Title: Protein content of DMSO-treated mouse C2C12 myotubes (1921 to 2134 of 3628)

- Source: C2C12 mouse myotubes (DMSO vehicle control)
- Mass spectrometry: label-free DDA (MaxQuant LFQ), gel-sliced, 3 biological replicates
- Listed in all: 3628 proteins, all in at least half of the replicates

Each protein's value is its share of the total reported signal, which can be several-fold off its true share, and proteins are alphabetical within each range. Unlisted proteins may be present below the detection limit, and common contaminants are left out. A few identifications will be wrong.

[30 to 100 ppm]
- Abhd1 Protein ABHD1 [Q9QZC8]
- Abhd14b Putative protein-lysine deacylase ABHD14B [Q8VCR7]
- Acbd3 Golgi resident protein GCP60 [Q8BMP6]
- Acot2 Acyl-coenzyme A thioesterase 2, mitochondrial [Q9QYR9]
- Acot8 Acyl-coenzyme A thioesterase 8 [P58137]
- Acp6 Lysophosphatidic acid phosphatase type 6 [Q8BP40]
- Actr10 Actin-related protein 10 [Q9QZB7]
- Adcy7 Adenylate cyclase type 7 [P51829]
- Afdn Afadin [Q9QZQ1]
- Aida Axin interactor, dorsalization-associated protein [Q8C4Q6]
- Akr1e2 1,5-anhydro-D-fructose reductase [Q9DCT1]
- Akt2 RAC-beta serine/threonine-protein kinase [Q60823]
- Alg5 Dolichyl-phosphate beta-glucosyltransferase [Q9DB25]
- Ammecr1 Nuclear protein AMMECR1 [Q9JHT5]
- Ap1g1 AP-1 complex subunit gamma-1 [P22892]
- Ap1m1 AP-1 complex subunit mu-1 [P35585]
- Ap2a2 AP-2 complex subunit alpha-2 [P17427]
- Ap3d1 AP-3 complex subunit delta-1 [O54774]
- Arih1 E3 ubiquitin-protein ligase ARIH1 [Q9Z1K5]
- Arl2bp ADP-ribosylation factor-like protein 2-binding protein [Q9D385]
- Asah1 Acid ceramidase [Q9WV54]
- Asap1 Arf-GAP with SH3 domain, ANK repeat and PH domain-containing protein 1 [Q9QWY8]
- Atl2 Atlastin-2 [Q6PA06]
- Atp6v0a1 V-type proton ATPase 116 kDa subunit a 1 [Q9Z1G4]
- Bcl10 B-cell lymphoma/leukemia 10 [Q9Z0H7]
- Bclaf1 Bcl-2-associated transcription factor 1 [Q8K019]
- Bgn Biglycan [P28653]
- Blmh Bleomycin hydrolase [Q8R016]
- Bloc1s1 Biogenesis of lysosome-related organelles complex 1 subunit 1 [O55102]
- Bloc1s4 Biogenesis of lysosome-related organelles complex 1 subunit 4 [Q8VED2]
- Bzw2 eIF5-mimic protein 1 [Q91VK1]
- Cacnb1 Voltage-dependent L-type calcium channel subunit beta-1 [Q8R3Z5]
- Cad Multifunctional protein CAD [B2RQC6]
- Ccdc167 Coiled-coil domain-containing protein 167 [Q9D162]
- Ccdc90b Coiled-coil domain-containing protein 90B, mitochondrial [Q8C3X2]
- Cdkn1b Cyclin-dependent kinase inhibitor 1B [P46414]
- Chkb Choline/ethanolamine kinase [O55229]
- Chrng Acetylcholine receptor subunit gamma [P04760]
- Clic3 Chloride intracellular channel protein 3 [Q9D7P7]
- Cmc2 COX assembly mitochondrial protein 2 homolog [Q8K199]
- Cnot1 CCR4-NOT transcription complex subunit 1 [Q6ZQ08]
- Col12a1 Collagen alpha-1(XII) chain [Q60847]
- Coro1c Coronin-1C [Q9WUM4]
- Csk Tyrosine-protein kinase CSK [P41241]
- Ctnnbl1 Beta-catenin-like protein 1 [Q9CWL8]
- Cul1 Cullin-1 [Q9WTX6]
- Deptor DEP domain-containing mTOR-interacting protein [Q570Y9]
- Dhrsx Polyprenol dehydrogenase [Q8VBZ0]
- Dhx15 ATP-dependent RNA helicase DHX15 [O35286]
- Dnajc17 DnaJ homolog subfamily C member 17 [Q91WT4]
- Dnajc19 Mitochondrial import inner membrane translocase subunit TIM14 [Q9CQV7]
- Dnajc7 DnaJ homolog subfamily C member 7 [Q9QYI3]
- Drg1 Developmentally-regulated GTP-binding protein 1 [P32233]
- Edc4 Enhancer of mRNA-decapping protein 4 [Q3UJB9]
- Eftud2 116 kDa U5 small nuclear ribonucleoprotein component [O08810]
- Eif4a3 Eukaryotic initiation factor 4A-III [Q91VC3]
- Eif5 Eukaryotic translation initiation factor 5 [P59325]
- Elp1 Elongator complex protein 1 [Q7TT37]
- Emc1 ER membrane protein complex subunit 1 [Q8C7X2]
- Emc7 Endoplasmic reticulum membrane protein complex subunit 7 [Q9EP72]
- Endod1 Endonuclease domain-containing 1 protein [Q8C522]
- Endog Endonuclease G, mitochondrial [O08600]
- Ergic3 Endoplasmic reticulum-Golgi intermediate compartment protein 3 [Q9CQE7]
- Etfrf1 Electron transfer flavoprotein regulatory factor 1 [Q91V16]
- Exosc3 Exosome complex component RRP40 [Q7TQK4]
- Exosc4 Exosome complex component RRP41 [Q921I9]
- Fahd2a Oxaloacetate tautomerase Fahd2a, mitochondrial [Q3TC72]
- Fam114a1 Protein Noxp20 [Q9D281]
- Fech Ferrochelatase, mitochondrial [P22315]
- Fgf2 Fibroblast growth factor 2 [P15655]
- Fkbp8 Peptidyl-prolyl cis-trans isomerase FKBP8 [O35465]
- Fkbp9 Peptidyl-prolyl cis-trans isomerase FKBP9 [Q9Z247]
- Flot1 Flotillin-1 [O08917]
- Flot2 Flotillin-2 [Q60634]
- Fxr2 RNA-binding protein FXR2 [Q9WVR4]
- G3bp2 Ras GTPase-activating protein-binding protein 2 [P97379]
- Gemin6 Gem-associated protein 6 [Q9CX53]
- Gemin7 Gem-associated protein 7 [Q9CWY4]
- Glrx3 Glutaredoxin-3 [Q9CQM9]
- Gmps GMP synthase [glutamine-hydrolyzing] [Q3THK7]
- Gnpat Dihydroxyacetone phosphate acyltransferase [P98192]
- Golga2 Golgin subfamily A member 2 [Q921M4]
- Gosr1 Golgi SNAP receptor complex member 1 [O88630]
- Gpx8 Probable glutathione peroxidase 8 [Q9D7B7]
- Gsk3b Glycogen synthase kinase-3 beta [Q9WV60]
- Gtf2f2 General transcription factor IIF subunit 2 [Q8R0A0]
- Gyg1 Glycogenin-1 [Q9R062]
- Hax1 HCLS1-associated protein X-1 [O35387]
- Hemk2 Methyltransferase HEMK2 [Q6SKR2]
- Hexa Beta-hexosaminidase subunit alpha [P29416]
- Hip1r Huntingtin-interacting protein 1-related protein [Q9JKY5]
- Hook3 Protein Hook homolog 3 [Q8BUK6]
- Hsd17b11 Estradiol 17-beta-dehydrogenase 11 [Q9EQ06]
- Hspb6 Heat shock protein beta-6 [Q5EBG6]
- Ivd Isovaleryl-CoA dehydrogenase, mitochondrial [Q9JHI5]
- Kdelr1/Kdelr2 ER lumen protein-retaining receptor 1 [Q99JH8]
- Kif3b Kinesin-like protein KIF3B [Q61771]
- Lclat1 Lysocardiolipin acyltransferase 1 [Q3UN02]
- Lemd2 LEM domain-containing protein 2 [Q6DVA0]
- Letm1 Mitochondrial proton/calcium exchanger protein [Q9Z2I0]
- Lmod2 Leiomodin-2 [Q3UHZ5]
- Luc7l2 Putative RNA-binding protein Luc7-like 2 [Q7TNC4]
- Map2k2 Dual specificity mitogen-activated protein kinase kinase 2 [Q63932]
- Marveld1 MARVEL domain-containing protein 1 [Q7TQJ1]
- Mcur1 Mitochondrial calcium uniporter regulator 1 [Q9CXD6]
- Med11 Mediator of RNA polymerase II transcription subunit 11 [Q9D8C6]
- Micu2 Calcium uptake protein 2, mitochondrial [Q8CD10]
- Mid1ip1 Mid1-interacting protein 1 [Q9CQ20]
- Mob2 MOB kinase activator 2 [Q8VI63]
- Mrc2 C-type mannose receptor 2 [Q64449]
- Mthfd2 Bifunctional methylenetetrahydrofolate dehydrogenase/cyclohydrolase, mitochondrial [P18155]
- Naa25 N-alpha-acetyltransferase 25, NatB auxiliary subunit [Q8BWZ3]
- Naa38 N-alpha-acetyltransferase 38, NatC auxiliary subunit [Q9D2U5]
- Nagk N-acetyl-D-glucosamine kinase [Q9QZ08]
- Nanp N-acylneuraminate-9-phosphatase [Q9CPT3]
- Nat2 Arylamine N-acetyltransferase 2 [P50295]
- Nceh1 Neutral cholesterol ester hydrolase 1 [Q8BLF1]
- Ncstn Nicastrin [P57716]
- Neurl4 Neuralized-like protein 4 [Q5NCX5]
- Nfic/Nfia Nuclear factor 1 C-type [P70255]
- Nln Neurolysin, mitochondrial [Q91YP2]
- Nt5c2 Cytosolic purine 5'-nucleotidase [Q3V1L4]
- Nubpl Iron-sulfur cluster transfer protein NUBPL [Q9CWD8]
- Nup155 Nuclear pore complex protein Nup155 [Q99P88]
- Nxn Nucleoredoxin [P97346]
- Ociad2 OCIA domain-containing protein 2 [Q9D8W7]
- Pafah1b1 Platelet-activating factor acetylhydrolase IB subunit beta [P63005]
- Paip1 Polyadenylate-binding protein-interacting protein 1 [Q8VE62]
- Pak1 Serine/threonine-protein kinase PAK 1 [O88643]
- Pakap PALM2-AKAP2 fusion protein [O54931]
- Pccb Propionyl-CoA carboxylase beta chain, mitochondrial [Q99MN9]
- Pcyt1a Choline-phosphate cytidylyltransferase A [P49586]
- Pde6d Retinal rod rhodopsin-sensitive cGMP 3',5'-cyclic phosphodiesterase subunit delta [O55057]
- Pex14 Peroxisomal membrane protein PEX14 [Q9R0A0]
- Pex5 Peroxisomal targeting signal 1 receptor [O09012]
- Pgm3 Phosphoacetylglucosamine mutase [Q9CYR6]
- Picalm Phosphatidylinositol-binding clathrin assembly protein [Q7M6Y3]
- Pitrm1 Presequence protease, mitochondrial [Q8K411]
- Plod2 Procollagen-lysine,2-oxoglutarate 5-dioxygenase 2 [Q9R0B9]
- Pmpcb Mitochondrial-processing peptidase subunit beta [Q9CXT8]
- Poldip2 Polymerase delta-interacting protein 2 [Q91VA6]
- Polr2d DNA-directed RNA polymerase II subunit RPB4 [Q9D7M8]
- Por NADPH--cytochrome P450 reductase [P37040]
- Ppa2 Inorganic pyrophosphatase 2, mitochondrial [Q91VM9]
- Ppie Peptidyl-prolyl cis-trans isomerase E [Q9QZH3]
- Ppm1a Protein phosphatase 1A [P49443]
- Ppm1b Protein phosphatase 1B [P36993]
- Ppm1f Protein phosphatase 1F [Q8CGA0]
- Ppp1r12a Protein phosphatase 1 regulatory subunit 12A [Q9DBR7]
- Ppp1r14c Protein phosphatase 1 regulatory subunit 14C [Q8R4S0]
- Prrc2a Protein PRRC2A [Q7TSC1]
- Ptgr2 Prostaglandin reductase 2 [Q8VDQ1]
- Ptgs1 Prostaglandin G/H synthase 1 [P22437]
- Ptpn1 Tyrosine-protein phosphatase non-receptor type 1 [P35821]
- Pura Transcriptional activator protein Pur-alpha [P42669]
- Pycr1 Pyrroline-5-carboxylate reductase 1, mitochondrial [Q922W5]
- Q3U6N9 UPF0488 protein C8orf33 homolog
- Q8C3W1 Uncharacterized protein C1orf198 homolog
- Q922M7 Ashwin
- Rad23a UV excision repair protein RAD23 homolog A [P54726]
- Rbbp4 Histone-binding protein RBBP4 [Q60972]
- Renbp N-acylglucosamine 2-epimerase [P82343]
- RO60 RNA-binding protein Ro60 [O08848]
- Rragc Ras-related GTP-binding protein C [Q99K70]
- Ruvbl2 RuvB-like 2 [Q9WTM5]
- Scfd1 Sec1 family domain-containing protein 1 [Q8BRF7]
- Serpine1 Plasminogen activator inhibitor 1 [P22777]
- Sf3b3 Splicing factor 3B subunit 3 [Q921M3]
- Sh3gl1 Endophilin-A2 [Q62419]
- Sh3glb2 Endophilin-B2 [Q8R3V5]
- Sirt5 NAD-dependent protein deacylase sirtuin-5, mitochondrial [Q8K2C6]
- Slc25a51 Mitochondrial nicotinamide adenine dinucleotide transporter SLC25A51 [Q5HZI9]
- Slc6a6 Sodium- and chloride-dependent taurine transporter [O35316]
- Slx9 Ribosome biogenesis protein SLX9 homolog [P58468]
- Snta1 Alpha-1-syntrophin [Q61234]
- Sntb1 Beta-1-syntrophin [Q99L88]
- Snx2 Sorting nexin-2 [Q9CWK8]
- Snx27 Sorting nexin-27 [Q3UHD6]
- Sorbs1 Sorbin and SH3 domain-containing protein 1 [Q62417]
- Sord Sorbitol dehydrogenase [Q64442]
- Sox21 Transcription factor SOX-21 [Q811W0]
- Spag7 Sperm-associated antigen 7 [Q7TNE3]
- Spryd7 SPRY domain-containing protein 7 [Q3TFQ1]
- Srp68 Signal recognition particle subunit SRP68 [Q8BMA6]
- Srsf5 Serine/arginine-rich splicing factor 5 [O35326]
- Stat3 Signal transducer and activator of transcription 3 [P42227]
- Stx7 Syntaxin-7 [O70439]
- Sugt1 Protein SGT1 homolog [Q9CX34]
- Suox Sulfite oxidase, mitochondrial [Q8R086]
- Tatdn3 Putative deoxyribonuclease TATDN3 [Q3U1C6]
- Tefm Transcription elongation factor, mitochondrial [Q5SSK3]
- Timmdc1 Complex I assembly factor TIMMDC1, mitochondrial [Q8BUY5]
- Timp1 Metalloproteinase inhibitor 1 [P12032]
- Tjp1 Tight junction protein 1 [P39447]
- Tm9sf4 Transmembrane 9 superfamily member 4 [Q8BH24]
- Tmem119 Transmembrane protein 119 [Q8R138]
- Tmem14c Transmembrane protein 14C [Q9CQN6]
- Tmem9b Transmembrane protein 9B [Q9JJR8]
- Tmod1 Tropomodulin-1 [P49813]
- Tnfsf9 Tumor necrosis factor ligand superfamily member 9 [P41274]
- Tomm40 Mitochondrial import receptor subunit TOM40 homolog [Q9QYA2]
- Trio Triple functional domain protein [Q0KL02]
- Trmt61a tRNA (adenine(58)-N(1))-methyltransferase catalytic subunit TRMT61A [Q80XC2]
- Trnt1 CCA tRNA nucleotidyltransferase 1, mitochondrial [Q8K1J6]
- Ttc19 Tetratricopeptide repeat protein 19, mitochondrial [Q8CC21]
- Txlnb Beta-taxilin [Q8VBT1]
- Ubap2 Ubiquitin-associated protein 2 [Q91VX2]
- Ube2j1 Ubiquitin-conjugating enzyme E2 J1 [Q9JJZ4]
- Ube3c Ubiquitin-protein ligase E3C [Q80U95]
- Ubqln1 Ubiquilin-1 [Q8R317]
- Ubxn6 UBX domain-containing protein 6 [Q99PL6]
- Vps4a Vacuolar protein sorting-associated protein 4A [Q8VEJ9]
- Wipi1 WD repeat domain phosphoinositide-interacting protein 1 [Q8R3E3]
- Xrcc6 X-ray repair cross-complementing protein 6 [P23475]